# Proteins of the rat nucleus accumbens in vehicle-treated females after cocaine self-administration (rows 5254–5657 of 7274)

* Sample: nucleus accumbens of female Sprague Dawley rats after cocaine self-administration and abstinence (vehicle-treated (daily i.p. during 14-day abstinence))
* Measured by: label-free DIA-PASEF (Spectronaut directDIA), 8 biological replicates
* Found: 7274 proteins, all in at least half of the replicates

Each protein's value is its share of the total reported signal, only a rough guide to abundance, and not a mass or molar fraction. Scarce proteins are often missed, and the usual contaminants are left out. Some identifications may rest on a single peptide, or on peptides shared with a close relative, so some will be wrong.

* Rho GTPase activating protein 33 (Arhgap33); 25 ppm
* Protein AMBP (Ambp); 25 ppm
* Electroneutral sodium bicarbonate exchanger 1 (Slc4a8); 25 ppm
* U6 snRNA-associated Sm-like protein LSm1 (Lsm1); 24 ppm
* PYM homolog 1, exon junction complex associated factor (Pym1); 24 ppm
* Kinesin family member 13B (Kif13b); 24 ppm
* Geranylgeranyl pyrophosphate synthase (Ggps1); 24 ppm
* Methyl-CpG binding domain protein 3 (Mbd3); 24 ppm
* Cellular repressor of E1A-stimulated genes 1 (Creg1); 24 ppm
* Repulsive guidance molecule BMP co-receptor a (Rgma); 24 ppm
* Family with sequence similarity 177, member A1 (Fam177a1); 24 ppm
* Tissue alpha-L-fucosidase (Fuca1); 24 ppm
* Glutamine-dependent NAD(+) synthetase (Nadsyn1); 24 ppm
* Alpha- and gamma-adaptin-binding protein p34 (Aagab); 24 ppm
* TLE family member 5 (Tle5); 24 ppm
* WD repeat domain 59 (Wdr59); 24 ppm
* Signal recognition particle 19 kDa protein (Srp19); 24 ppm
* Aspartate beta-hydroxylase domain-containing protein 2 (Asphd2); 24 ppm
* RAD21 cohesin complex component (Rad21); 24 ppm
* U4/U6.U5 small nuclear ribonucleoprotein 27 kDa protein (Snrnp27); 24 ppm
* Leucine-rich repeats and transmembrane domains 2 (Lrtm2); 24 ppm
* AFG1-like ATPase (Afg1l); 24 ppm
* Nudix hydrolase 15 (Nudt15); 24 ppm
* Fat storage-inducing transmembrane protein 2 (Fitm2); 24 ppm
* Large ribosomal subunit protein mL44 (Mrpl44); 24 ppm
* Transmembrane protein 181 (Tmem181); 24 ppm
* Neurobeachin-like 1 (Nbeal1); 24 ppm
* Carbonic anhydrase-related protein (Ca8); 24 ppm
* RBR-type E3 ubiquitin transferase (Ankib1); 24 ppm
* Consortin, connexin sorting protein (Cnst); 24 ppm
* Nuclear FMR1 interacting protein 2 (Nufip2); 24 ppm
* Ribosome-releasing factor 2, mitochondrial (Gfm2); 24 ppm
* Dedicator of cytokinesis 5 (Dock5); 24 ppm
* Endonuclease (Endog); 24 ppm
* PYD and CARD domain containing (Pycard); 24 ppm
* Trinucleotide repeat containing adaptor 6B (Tnrc6b); 24 ppm
* Peptidyl-prolyl cis-trans isomerase E (Ppie); 24 ppm
* Iron-responsive element-binding protein 2 (Ireb2); 24 ppm
* Kelch-like family member 26 (Klhl26); 24 ppm
* Tyrosine-protein phosphatase non-receptor type 12 (Ptpn12); 24 ppm
* Acyl-coenzyme A oxidase (Acox3); 24 ppm
* Zinc ribbon domain containing 2 (Znrd2); 24 ppm
* Mitochondrial ribosomal protein L27 (Mrpl27); 24 ppm
* Phosphatase and actin regulator 4 (Phactr4); 24 ppm
* Sphingosine-1-phosphate phosphatase 1 (Sgpp1); 24 ppm
* F-box and leucine-rich repeat protein 20 (Fbxl20); 24 ppm
* Histone H3.1 (Q6LED0); 24 ppm
* DDB1 and CUL4 associated factor 5 (Dcaf5); 24 ppm
* Dual serine/threonine and tyrosine protein kinase (Dstyk); 24 ppm
* ATP-dependent clpX-like chaperone, mitochondrial (Clpx); 24 ppm
* Ras-related protein Rab-28 (Rab28); 24 ppm
* Phosphatidylinositol glycan anchor biosynthesis, class T (Pigt); 24 ppm
* Protein LDOC1 (Rtl8a); 24 ppm
* E3 ubiquitin-protein ligase makorin-2 (Mkrn2); 24 ppm
* Phosphorylase b kinase gamma catalytic chain, skeletal muscle/heart isoform (Phkg1); 24 ppm
* Golgi SNAP receptor complex member 1 (Gosr1); 24 ppm
* hypoxia-inducible factor-proline dioxygenase (Egln1); 24 ppm
* BLOC-1-related complex subunit 7 (Borcs7); 24 ppm
* Transmembrane protein with EGF-like and two follistatin-like domains 2 (Tmeff2); 24 ppm, seen in 7 of 8
* HECT-type E3 ubiquitin transferase (Arel1); 24 ppm
* Sequestosome-1 (Sqstm1); 24 ppm
* Scaffold attachment factor B2 (Safb2); 24 ppm
* MAPK regulated co-repressor interacting protein 1 (Mcrip1); 24 ppm
* MAGUK p55 subfamily member 7 (Mpp7); 24 ppm
* Cdc42 effector protein 2 (Cdc42ep2); 24 ppm
* Protein CLN8 (Cln8); 24 ppm
* DNA helicase (Chd2); 24 ppm
* Phenazine biosynthesis-like domain-containing protein (Pbld); 24 ppm
* Mcart1l protein (Slc25a53); 24 ppm
* Alkaline phosphatase, tissue-nonspecific isozyme (Alpl); 24 ppm
* Pyridine nucleotide-disulfide oxidoreductase domain-containing protein 2 (Pyroxd2); 24 ppm
* Large ribosomal subunit protein mL38 (Mrpl38); 24 ppm
* tRNA methyltransferase 10 homolog C (Trmt10c); 24 ppm
* Glutamate receptor ionotropic, delta-2 (Grid2); 24 ppm
* Glycerophosphodiester phosphodiesterase domain containing 2 (Gdpd2); 24 ppm
* Cytochrome b-245 chaperone 1 (Cybc1); 24 ppm
* Twinkle mtDNA helicase (Twnk); 24 ppm
* Beta-catenin-like protein 1 (Ctnnbl1); 24 ppm
* Transmembrane and coiled-coil domain family 2 (Tmcc2); 24 ppm
* Peptidyl-prolyl cis-trans isomerase (Ppil1); 24 ppm
* TGF-beta activated kinase 1 (MAP3K7) binding protein 3 (Tab3); 24 ppm
* PDZ domain-containing protein 2 (Pdzd2); 24 ppm
* Pericentriolar material 1 (Pcm1); 24 ppm
* E3 ubiquitin-protein ligase Praja-2 (Pja2); 24 ppm
* Tumor necrosis factor receptor superfamily member 21 (Tnfrsf21); 24 ppm
* Similar to Protein Njmu-R1 (C10h17orf75); 24 ppm
* Regulating synaptic membrane exocytosis 3 (Rims3); 24 ppm
* Tripartite motif-containing 36 (Trim36); 24 ppm
* SPATS2-like protein (Spats2l); 24 ppm, seen in 7 of 8
* Sprouty-related, EVH1 domain containing 3 (Spred3); 24 ppm
* Patatin-like phospholipase domain containing 6 (Pnpla6); 24 ppm
* Tetratricopeptide repeat protein 38 (Ttc38); 24 ppm
* F-box protein 44 (Fbxo44); 24 ppm
* Activating signal cointegrator 1 complex subunit 2 (Ascc2); 24 ppm
* Ribonuclease P protein subunit p20 (Pop7); 24 ppm, seen in 6 of 8
* EEF1A lysine methyltransferase 2 (Eef1akmt2); 24 ppm
* Sad1 and UNC84 domain containing 1 (Sun1); 24 ppm
* ATPase WRNIP1 (Wrnip1); 24 ppm
* Presenilin-1 (Psen1); 24 ppm
* Large ribosomal subunit protein uL24m (Mrpl24); 24 ppm
* Cadherin 10 (Cdh10); 24 ppm
* SAM and SH3 domain containing 1 (Sash1); 24 ppm
* ATP-sensitive inward rectifier potassium channel 11 (Kcnj11); 24 ppm
* [histone H3]-lysine(4) N-trimethyltransferase (Smyd3); 24 ppm
* Voltage-dependent L-type calcium channel subunit alpha (Cacna1c); 24 ppm
* Myosin Vb (Myo5b); 24 ppm
* Ring finger and SPRY domain containing 1 (Rspry1); 24 ppm
* Endothelial differentiation-related factor 1 (Edf1); 24 ppm
* Dolichyl-diphosphooligosaccharide--protein glycosyltransferase subunit KCP2 (Krtcap2); 24 ppm
* Glandular kallikrein-12, submandibular/renal (Klk12); 24 ppm, seen in 5 of 8
* RNA binding motif protein 25-like 1 (Rbm25l1); 24 ppm
* Alpha-ketoglutarate-dependent dioxygenase FTO (Fto); 24 ppm
* Carbonyl reductase (NADPH) (Cbr1l2); 24 ppm, seen in 6 of 8
* Sortilin-related receptor (Sorl1); 24 ppm
* Ubiquitin carboxyl-terminal hydrolase (Usp13); 24 ppm
* Family with sequence similarity 209 (Fam209); 23 ppm
* Sprouty-related, EVH1 domain-containing protein 2 (Spred2); 23 ppm
* GDP-D-glucose phosphorylase 1 (Gdpgp1); 23 ppm
* CD48 antigen (Cd48); 23 ppm
* Tubulin, gamma complex associated protein 6 (Tubgcp6); 23 ppm
* Autophagy related 16-like 1 (Atg16l1); 23 ppm
* A-kinase anchoring protein 8 like (Akap8l); 23 ppm
* Proteasome assembly chaperone 1 (Psmg1); 23 ppm
* Programmed cell death 2-like (Pdcd2l); 23 ppm
* Capping protein, Arp2/3 and myosin-I linker protein 3 (Carmil3); 23 ppm
* NADPH-dependent 3-demethoxyubiquinone 3-hydroxylase, mitochondrial (Coq7); 23 ppm
* Protein MEMO1 (Memo1); 23 ppm
* 5-phosphohydroxy-L-lysine phospho-lyase (Phykpl); 23 ppm, seen in 7 of 8
* Kelch domain containing 4 (Klhdc4); 23 ppm
* Fam91a1 protein (Fam91a1); 23 ppm
* MTOR-associated protein MEAK7 (Meak7); 23 ppm
* Rho GTPase activating protein 6 (Arhgap6); 23 ppm
* 8-oxo-dGDP phosphatase NUDT18 (Nudt18); 23 ppm
* Inositol polyphosphate-5-phosphatase F (Inpp5f); 23 ppm
* BolA family member 3 (Bola3); 23 ppm, seen in 7 of 8
* N-acetyltransferase 8 (GCN5-related) family member 4 (Nat8f4); 23 ppm
* Pyridoxal phosphate phosphatase PHOSPHO2 (Phospho2); 23 ppm
* Methyltransferase-like 26 (Mettl26); 23 ppm
* Leucine-rich repeat and fibronectin type-III domain-containing protein 5 (Lrfn5); 23 ppm
* Palmdelphin (Palmd); 23 ppm
* Serine incorporator 5 (Serinc5); 23 ppm
* 5',3'-nucleotidase, mitochondrial (Nt5m); 23 ppm
* SLIT and NTRK-like family, member 1 (Slitrk1); 23 ppm, seen in 7 of 8
* Ubiquilin 4 (Ubqln4); 23 ppm
* Autophagy-related protein 101 (Atg101); 23 ppm
* Phosphatidylinositol 4-kinase beta (Pi4kb); 23 ppm
* Prolargin (Prelp); 23 ppm
* MOB kinase activator 2 (Mob2); 23 ppm
* Slit guidance ligand 2 (Slit2); 23 ppm, seen in 7 of 8
* Centriolar satellite-associated tubulin polyglutamylase complex regulator 1 (Cstpp1); 23 ppm
* Guanidinoacetate N-methyltransferase (Gamt); 23 ppm
* C-type lectin domain containing 16A (Clec16a); 23 ppm
* CUB and Sushi multiple domains 3 (Csmd3); 23 ppm
* C-X9-C motif containing 4 (Cmc4); 23 ppm
* THO complex subunit 6 homolog (Thoc6); 23 ppm
* Peroxisomal ATPase PEX6 (Pex6); 23 ppm
* Lysine-specific demethylase (Kdm3b); 23 ppm
* Lipid droplet-associated hydrolase (Ldah); 23 ppm
* PDZ domain containing 8 (Pdzd8); 23 ppm
* von Willebrand factor A domain-containing protein 1 (Vwa1); 23 ppm
* Mitogen-activated protein kinase 7 (Mapk7); 23 ppm, seen in 7 of 8
* mRNA m(6)A methyltransferase (Mettl3); 23 ppm
* Multiple EGF-like-domains 9 (Megf9); 23 ppm
* non-specific serine/threonine protein kinase (Smg1); 23 ppm
* Cilia- and flagella-associated protein 20 (Cfap20); 23 ppm
* Cdk5 and Abl enzyme substrate 2 (Cables2); 23 ppm
* Nuclear receptor 2C2-associated protein (Nr2c2ap); 23 ppm
* Armadillo-like helical domain containing 3 (Armh3); 23 ppm
* Protein AAR2 homolog (Aar2); 23 ppm
* Myosin regulatory light polypeptide 9 (Myl9); 23 ppm
* Nucleoredoxin (Nxn); 23 ppm
* Palladin-like 1 (Palld); 23 ppm
* Serpin family F member 2 (Serpinf2); 23 ppm
* Large ribosomal subunit protein bL9m (Mrpl9); 23 ppm
* Nucleoporin 205 (Nup205); 23 ppm
* Monooxygenase, DBH-like 1 (Moxd1); 23 ppm
* H(+)/Cl(-) exchange transporter 4 (Clcn4); 23 ppm
* Flap endonuclease 1 (Fen1); 23 ppm
* COMM domain containing 10 (Commd10); 23 ppm
* CDKN2A-interacting protein (Cdkn2aip); 23 ppm
* Fibrinogen C domain containing 1 (Fibcd1); 23 ppm
* EEF1A lysine methyltransferase 1 (Eef1akmt1); 23 ppm
* Broad substrate specificity ATP-binding cassette transporter ABCG2 (Abcg2); 23 ppm
* Phosphoethanolamine/phosphocholine phosphatase 1 (Phospho1); 23 ppm
* Major facilitator superfamily domain-containing protein 4A (Mfsd4a); 23 ppm
* Capping protein regulator and myosin 1 linker 2 (Carmil2); 23 ppm
* Transcription initiation factor TFIID subunit 10 (Taf10); 23 ppm
* COMM domain-containing protein 1 (Commd1); 23 ppm
* EBNA1 binding protein 2 (Ebna1bp2); 23 ppm
* Phospholipid transfer protein (Pltp); 23 ppm
* Nucleolar transcription factor 1 (Ubtf); 23 ppm
* non-specific serine/threonine protein kinase (Pak6); 23 ppm
* Elongin-A (Eloa); 23 ppm
* Integrin alpha-7 (Itga7); 23 ppm
* Large ribosomal subunit protein mL41 (Mrpl41); 23 ppm
* Melanoma-associated antigen E1 (Magee1); 23 ppm
* SR-related CTD-associated factor 8 (Scaf8); 23 ppm
* Protein S100-A4 (S100a4); 23 ppm
* Taxilin alpha (Txlna); 23 ppm
* Phospholipase (Pld1); 23 ppm
* Solute carrier family 35, member D3 (Slc35d3); 23 ppm
* Telomeric repeat binding factor 2 (Terf2); 23 ppm
* Adenylyltransferase and sulfurtransferase MOCS3 (Mocs3); 23 ppm
* Neurexophilin-1 (Nxph1); 23 ppm
* Seipin (Bscl2); 23 ppm
* EGF domain-specific O-linked N-acetylglucosamine transferase (Eogt); 23 ppm
* Protein prenyltransferase alpha subunit repeat containing 1 (Ptar1); 23 ppm
* protein-tyrosine-phosphatase (Ptprr); 23 ppm
* RING-type E3 ubiquitin transferase (Rmnd5a); 23 ppm
* Serine/threonine-protein kinase 11-interacting protein (Stk11ip); 23 ppm
* Terminal uridylyl transferase 7 (Tut7); 23 ppm
* Serine protease inhibitor A3N (Serpina3n); 23 ppm
* Transmembrane protein 50B (Tmem50b); 23 ppm
* small monomeric GTPase (Rerg); 23 ppm
* 7-dehydrocholesterol reductase (Dhcr7); 23 ppm
* Leucine rich repeat containing 8 VRAC subunit B (Lrrc8b); 23 ppm
* Ankyrin repeat domain 34B (Ankrd34b); 23 ppm
* ubiquitinyl hydrolase 1 (Otud7b); 23 ppm
* Anoctamin (Ano10); 22 ppm
* APC regulator of WNT signaling pathway 2 (Apc2); 22 ppm
* trans-L-3-hydroxyproline dehydratase (L3hypdh); 22 ppm
* protein-serine/threonine phosphatase (Ctdsp1); 22 ppm
* Transmembrane protein 214 (Tmem214); 22 ppm
* GTP-binding protein Rhes (Rasd2); 22 ppm
* Glycerol-3-phosphate acyltransferase 4 (Gpat4); 22 ppm
* Dedicator of cytokinesis 7 (Dock7); 22 ppm
* GATA zinc finger domain containing 2B (Gatad2b); 22 ppm
* Coiled-coil domain containing 12 (Ccdc12); 22 ppm, seen in 7 of 8
* SR-related CTD-associated factor 4 (Scaf4); 22 ppm
* Glutamate metabotropic receptor 8 (Grm8); 22 ppm
* Zinc phosphodiesterase ELAC protein 2 (Elac2); 22 ppm
* Gem (nuclear organelle) associated protein 5 (Gemin5); 22 ppm
* Nucleoporin 214 (Nup214); 22 ppm
* Translation initiation factor eIF2B subunit gamma (Eif2b3); 22 ppm
* Ufm1-specific protease 2 (Ufsp2); 22 ppm
* PAX3 and PAX7 binding protein 1 (Paxbp1); 22 ppm
* Peroxisomal biogenesis factor 19 (Pex19); 22 ppm
* Transcription initiation factor IIA subunit 2 (Gtf2a2); 22 ppm
* CUGBP, Elav-like family member 6 (Celf6); 22 ppm, seen in 5 of 8
* SHC-transforming protein 2 (Shc2); 22 ppm
* Gamma-tubulin complex component (Tubgcp4); 22 ppm
* Parvin, beta (Parvb); 22 ppm
* Ligand of numb-protein X 1 (Lnx1); 22 ppm, seen in 6 of 8
* CCN family member 3 (Ccn3); 22 ppm
* SPRY domain-containing protein 7 (Spryd7); 22 ppm
* Phosphomevalonate kinase (Pmvk); 22 ppm
* Serine incorporator 1 (Serinc1); 22 ppm
* Serine incorporator 3 (Serinc3); 22 ppm
* Ankyrin repeat and sterile alpha motif domain containing 1A (Anks1a); 22 ppm, seen in 7 of 8
* Transcription factor p65 (Rela); 22 ppm
* Sodium channel and clathrin linker 1 (Sclt1); 22 ppm
* Cytochrome c oxidase assembly homolog COX15 (Cox15); 22 ppm
* Transmembrane protein 186 (Tmem186); 22 ppm
* Glucocorticoid receptor (Nr3c1); 22 ppm
* COMM domain containing 4 (Commd4); 22 ppm
* Chaperone Ric-8A (Ric8a); 22 ppm
* Casein kinase I isoform gamma-1 (Csnk1g1); 22 ppm
* Tubulin, gamma complex associated protein 3 (Tubgcp3); 22 ppm
* DnaJ (Hsp40) homolog, subfamily C, member 30 (Dnajc30); 22 ppm
* Sestrin 3 (Sesn3); 22 ppm
* Very low-density lipoprotein receptor (Vldlr); 22 ppm
* Acyl-coenzyme A thioesterase 8 (Acot8); 22 ppm
* Mortality factor 4-like protein 1 (Morf4l1); 22 ppm
* O-phosphoseryl-tRNA(Sec) selenium transferase (Sepsecs); 22 ppm
* NADH dehydrogenase [ubiquinone] 1 alpha subcomplex subunit 3 (Ndufa3-ps3); 22 ppm, seen in 5 of 8
* Neuralized E3 ubiquitin protein ligase 4 (Neurl4); 22 ppm
* Inositol 1,4,5-trisphosphate receptor (Itpr2); 22 ppm
* N-acyl-phosphatidylethanolamine-hydrolyzing phospholipase D (Napepld); 22 ppm
* Golgi brefeldin A resistant guanine nucleotide exchange factor 1 (Gbf1); 22 ppm
* Solute carrier family 35 member G2 (Slc35g2); 22 ppm
* NEDD4-binding protein 1 (N4bp1); 22 ppm
* Glutamate receptor (Gria4); 22 ppm
* Metal cation symporter ZIP14 (Slc39a14); 22 ppm, seen in 7 of 8
* Cilia- and flagella-associated protein 298 (Cfap298); 22 ppm
* Pannexin-1 (Panx1); 22 ppm
* Copper homeostasis protein cutC homolog (Cutc); 22 ppm, seen in 6 of 8
* Leucine rich repeat and fibronectin type III domain containing 2 (Lrfn2); 22 ppm
* Protein XRP2 (Rp2); 22 ppm
* Endothelin receptor type B (Ednrb); 22 ppm
* BLOC-1-related complex subunit 6 (Borcs6); 22 ppm
* Histidine kinase/HSP90-like ATPase domain-containing protein (ENSRNOG00000065543); 22 ppm
* Acyl-CoA (8-3)-desaturase (Fads1); 22 ppm
* YTH domain-containing protein 1 (Ythdc1); 22 ppm
* Phosducin-like protein 3 (Pdcl3); 22 ppm
* Ras-related protein Rab-27A (Rab27a); 22 ppm
* TBC domain-containing protein (Tbc1d22b); 22 ppm
* Bifunctional methylenetetrahydrofolate dehydrogenase/cyclohydrolase 2, mitochondrial (Mthfd2l); 22 ppm
* ATP-binding cassette sub-family C member 5 (Abcc5); 22 ppm, seen in 4 of 8
* Tubulointerstitial nephritis antigen-like (Tinagl1); 22 ppm
* Serine/threonine-protein kinase 4 (Stk4); 22 ppm
* Cytohesin-3 (Cyth3); 22 ppm
* Cationic amino acid transporter 2 (Slc7a2); 22 ppm
* Leucine-rich repeat transmembrane neuronal protein 4 (Lrrtm4); 22 ppm
* Unc-80 homolog, NALCN channel complex subunit (Unc80); 22 ppm
* Growth factor receptor-bound protein 14 (Grb14); 22 ppm
* WW domain-containing adaptor with coiled-coil (Wac); 22 ppm
* arginine--tRNA ligase (Rars2); 22 ppm
* Survival motor neuron protein (Smn1); 22 ppm
* Selenoprotein M (Selenom); 22 ppm
* Coronin (Coro6); 22 ppm
* Germ cell-specific gene 1-like protein (Gsg1l); 22 ppm
* Rho guanine nucleotide exchange factor 17 (Arhgef17); 22 ppm
* Calcium/calmodulin-dependent protein kinase type 1B (Pnck); 22 ppm
* Ubiquitin-associated domain-containing protein 1 (Ubac1); 22 ppm
* Chromatin accessibility complex subunit 1 (Chrac1); 22 ppm, seen in 6 of 8
* Solute carrier family 30, member 10 (Slc30a10); 22 ppm
* Pleckstrin homology domain containing A7 (Plekha7); 22 ppm
* Lipase maturation factor 2 (Lmf2); 22 ppm
* Lipid droplet-regulating VLDL assembly factor AUP1 (Aup1); 22 ppm
* protein-tyrosine-phosphatase (Ptpro); 22 ppm
* LON peptidase N-terminal domain and ring finger 2 (Lonrf2); 22 ppm
* Epsilon 2 globin (Hbe2); 22 ppm
* Adenylate cyclase type 8 (Adcy8); 22 ppm
* Tripartite motif-containing 33 (Trim33); 22 ppm
* Osteoclastogenesis associated transmembrane protein 1 (Ostm1); 22 ppm, seen in 7 of 8
* arylamine N-acetyltransferase (Nat2); 22 ppm
* Tectonin beta-propeller repeat containing 2 (Tecpr2); 22 ppm
* Translation initiation factor eIF2B subunit epsilon (Eif2b5); 22 ppm
* Synaptotagmin-13 (Syt13); 22 ppm
* Leucine rich repeat containing 1 (Lrrc1); 22 ppm
* Large neutral amino acids transporter small subunit 4 (Slc43a2); 22 ppm, seen in 7 of 8
* Regulator of cell cycle RGCC (Rgcc); 22 ppm
* Beta-1,4-glucuronyltransferase 1 (B4gat1); 22 ppm
* Mitochondrial tRNA methylthiotransferase CDK5RAP1 (Cdk5rap1); 22 ppm
* Sodium-coupled neutral amino acid symporter 1 (Slc38a1); 22 ppm
* Mannosyltransferase (Alg9); 22 ppm
* Torsin-1A-interacting protein 2 (Tor1aip2); 22 ppm
* Mitochondrial import inner membrane translocase subunit Tim10 B (Timm10b); 22 ppm
* Protein OS-9 (Os9); 22 ppm
* Rap associating with DIL domain (Radil); 22 ppm
* Failed axon connections homolog (Faxc); 22 ppm
* Elongation factor 1-delta (Eef1d); 22 ppm
* Enhancer of polycomb homolog (Epc1); 22 ppm, seen in 5 of 8
* MCF.2 cell line derived transforming sequence-like (Mcf2l); 22 ppm
* Cd2 (cytoplasmic tail) binding protein 2 (Cd2bp2); 22 ppm
* Alpha-ketoglutarate-dependent dioxygenase alkB homolog 3 (Alkbh3); 21 ppm
* Large ribosomal subunit protein bL32m (Mrpl32); 21 ppm
* RING-type E3 ubiquitin transferase (Znrf2); 21 ppm
* Protein TANC1 (Tanc1); 21 ppm
* Ankyrin repeat domain containing 50 (Ankrd50); 21 ppm
* FYVE, RhoGEF and PH domain containing 4 (Fgd4); 21 ppm
* NAD(+) kinase (Nadk); 21 ppm
* U6 snRNA-associated Sm-like protein LSm3 (Lsm3); 21 ppm
* Dephospho-CoA kinase domain-containing protein (Dcakd); 21 ppm
* ALF transcription elongation factor 4 (Aff4); 21 ppm
* Glycine amidinotransferase, mitochondrial (Gatm); 21 ppm
* Ankyrin repeat and BTB domain containing 3 (Abtb3); 21 ppm, seen in 7 of 8
* Storkhead box 2 (Stox2); 21 ppm, seen in 7 of 8
* von Willebrand factor (Vwf); 21 ppm
* Large ribosomal subunit protein mL45 (Mrpl45); 21 ppm
* Similar to human chromosome 3 open reading frame 33 (C2h3orf33); 21 ppm
* RNA binding protein fox-1 homolog 3 (Rbfox3); 21 ppm
* Importin subunit alpha (Kpna2); 21 ppm
* Rho GTPase-activating protein 27 (Arhgap27); 21 ppm
* Septin (Septin14); 21 ppm, seen in 7 of 8
* RNA helicase (Ddx41l1); 21 ppm
* Equilibrative nucleoside transporter 1 (Slc29a1); 21 ppm
* non-specific serine/threonine protein kinase (Rps6ka3); 21 ppm
* Solute carrier family 2, facilitated glucose transporter member 5 (Slc2a5); 21 ppm
* Protein phosphatase 1 regulatory subunit 14C (Ppp1r14c); 21 ppm, seen in 7 of 8
* RNA polymerase II-associated protein 3 (Rpap3); 21 ppm
* Glutamate receptor ionotropic, kainate 5 (Grik5); 21 ppm
* mitogen-activated protein kinase kinase kinase (Map3k5); 21 ppm
* Ephrin type-B receptor 6 (Ephb6); 21 ppm
* Splicing factor YJU2 (LOC134482366); 21 ppm
* YLP motif containing 1 (Ylpm1); 21 ppm
* Fucose kinase (Fcsk); 21 ppm
* Ectonucleoside triphosphate diphosphohydrolase 5 (Entpd5); 21 ppm
* Translation initiation factor IF-2, mitochondrial (Mtif2); 21 ppm
* Ribosomal L1 domain containing 1 (Rsl1d1); 21 ppm
* V-set and transmembrane domain containing 2A (Vstm2a); 21 ppm
* Dual specificity mitogen-activated protein kinase kinase 7 (Map2k7); 21 ppm
* Mitochondrial import inner membrane translocase subunit Tim17-A (Timm17a); 21 ppm
* Probable tRNA(His) guanylyltransferase (Thg1l); 21 ppm
* Family with sequence similarity 98, member C (Fam98c); 21 ppm
* General receptor for phosphoinositides 1-associated scaffold protein (Tamalin); 21 ppm
* G protein-coupled receptor 89B (Gpr89b); 21 ppm
* N-acetyltaurine hydrolase (Pter); 21 ppm
* Eukaryotic translation initiation factor 4E binding protein 3 (Ankhd1); 21 ppm
* Selenoprotein S (Selenos); 21 ppm
* Potassium sodium-activated channel subfamily T member 2 (Kcnt2); 21 ppm
* Protein FosB (Fosb); 21 ppm, seen in 4 of 8
* General transcription factor IIF subunit 1 (Gtf2f1); 21 ppm
* Splicing factor 3A subunit 2 (Sf3a2); 21 ppm
* MTSS I-BAR domain containing 1 (Mtss1); 21 ppm
* Thyrotropin-releasing hormone-degrading ectoenzyme (Trhde); 21 ppm
* Leucine-rich repeat and fibronectin type III domain-containing protein 1 (Lrfn1); 21 ppm
* Ankyrin repeat domain 13a (Ankrd13a); 21 ppm
* Stearoyl-CoA desaturase 2 (Scd2); 21 ppm
* Semaphorin-6B (Sema6b); 21 ppm
* Cadherin-related neuronal receptor c2 (Pcdhac2); 21 ppm
* Probable E3 ubiquitin-protein ligase IRF2BPL (Irf2bpl); 21 ppm
* Unc-119 lipid binding chaperone B (Unc119b); 21 ppm
* Peroxisomal biogenesis factor 26 (Pex26); 21 ppm
* Choline-phosphate cytidylyltransferase A (Pcyt1a); 21 ppm
* O-acyltransferase (Dgat1); 21 ppm
* Mevalonate kinase (Mvk); 21 ppm
* Transmembrane protein 70 (Tmem70); 21 ppm, seen in 7 of 8
* ElaC ribonuclease Z 1 (Elac1); 21 ppm
* Protein kinase C iota type (Prkci); 21 ppm
* Semaphorin 6A (Sema6a); 21 ppm
* Signal-induced proliferation-associated 1 like 3 (Sipa1l3); 21 ppm
* N(4)-(Beta-N-acetylglucosaminyl)-L-asparaginase (Aga); 21 ppm
* Substance-P receptor (Tacr1); 21 ppm